PF3D7_1458300 (Uncharacterized protein) in Plasmodium falciparum

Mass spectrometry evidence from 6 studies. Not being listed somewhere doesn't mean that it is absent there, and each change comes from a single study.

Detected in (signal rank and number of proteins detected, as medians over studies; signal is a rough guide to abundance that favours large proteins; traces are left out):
gametocytes: #1600 of 4300 (1 study)
cultured cells (Plasmodium falciparum with Homo sapiens): #1600 of 2500 (1 study)
asexual blood stage (Plasmodium falciparum with Homo sapiens): #2600 of 5900 (1 study)
cultured cells: #2100 of 3800 (2 studies, 1800 to 2500)

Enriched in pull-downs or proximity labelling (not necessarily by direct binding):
streptavidin pull-downs from Plasmodium falciparum 3D7 blood-stage parasites expressing 2xFKBP-PfVAP and FRB-miniTurbo; rapalog-induced miniTurbo recruitment to PfVAP vs no rapalog: 2.7x (n=3)
streptavidin pull-downs from Plasmodium falciparum PfPhIL1-BirA-GFP blood-stage parasites vs streptavidin pull-downs from Plasmodium falciparum 3D7 blood-stage parasites; PhIL1-BirA-GFP with biotin vs wild-type 3D7 with biotin: 2.7x (n=2)